# N6-Carboxymethyllysine

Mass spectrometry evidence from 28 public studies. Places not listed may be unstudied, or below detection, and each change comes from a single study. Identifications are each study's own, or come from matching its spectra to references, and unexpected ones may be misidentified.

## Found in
* blood plasma (Homo sapiens): 5 studies
* cecal contents (Mus musculus): 3 studies
* blood serum (Mus musculus): 3 studies
* skeletal muscle (Bos taurus): 2 studies
* feces (Homo sapiens): 2 studies
* urine (Homo sapiens): 2 studies
* blood plasma (Mus musculus): 2 studies
* colon contents (Mus musculus): 2 studies
* right ventricle (Rattus norvegicus): 2 studies
* blood serum (Homo sapiens): 1 study
* liver (Homo sapiens): 1 study
* cecal contents (Mus musculus with Clostridioides difficile): 1 study
* feces (Mus musculus): 1 study
* cecum (Mus musculus with Escherichia coli): 1 study
* cecum (Mus musculus): 1 study
* heart (Mus musculus): 1 study
* colon mucosa (Mus musculus): 1 study
* proximal small intestine contents (Mus musculus): 1 study
* mid small intestine contents (Mus musculus): 1 study
* distal small intestine contents (Mus musculus): 1 study
* cultured cells (Porphyromonas gingivalis): 1 study
* hippocampus (Rattus norvegicus): 1 study
* blood plasma (Rattus norvegicus): 1 study
* feces (microbial community with Homo sapiens): 1 study

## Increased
* blood plasma of adult male C57BL/10 wild-type and mdx mice; mdx vs wild type, both without stress: 2.4× (n=8)
* blood plasma of adult male C57BL/10 wild-type and mdx mice; mdx vs wild type, both after scruff stress: 4.7× (n=8)
* blood plasma of adult male C57BL/10 wild-type and mdx mice; scruff stress vs no stress in mdx: 1.8× (n=8)
* serum of male C57BL/6 STAM-model mice at 4 weeks of age; STZ plus high-fat diet (STAM) vs control at 4 weeks of age: 1.9× (n=5)
* luminal contents of the cecum of C57BL/6 mice; amoxicillin vs vehicle: 3.5× (n=6)
* luminal contents of the colon of C57BL/6 mice; amoxicillin vs vehicle: 4.9× (n=5)
* luminal contents of the proximal small intestine of C57BL/6 mice; amoxicillin vs vehicle: 2× (n=6)
* right ventricular free wall of adult male rats; SC144 vs vehicle, both in monocrotaline rats: 2.3× (n=10)

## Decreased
* blood plasma of male C57BL/6 mice; high-fat diet for 10 weeks vs chow diet, both in adult mice: 5.4× (n=10)
* cecal content of cefoperazone-treated adult C57BL/6 mice; 30 h after C. difficile challenge vs before challenge: 2.2× (n=7)
* right ventricular free wall of adult male rats; monocrotaline with vehicle vs control: 2.2× (n=10)